**Haloferax volcanii 1-(5-phosphoribosyl)-5-[(5-phosphoribosylamino)methylideneamino] imidazole-4-carboxamide isomerase (hisA)**

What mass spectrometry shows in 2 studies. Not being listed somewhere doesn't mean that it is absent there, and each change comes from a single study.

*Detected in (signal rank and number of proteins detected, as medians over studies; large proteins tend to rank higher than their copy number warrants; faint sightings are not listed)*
cultured cells  rank 590 of 2200 (1 study)

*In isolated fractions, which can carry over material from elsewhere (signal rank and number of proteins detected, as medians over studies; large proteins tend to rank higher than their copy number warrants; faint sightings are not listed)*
cultured cells, soluble fraction  rank 440 of 2200 (1 study)
cultured cells, membranes  rank 620 of 2200 (1 study)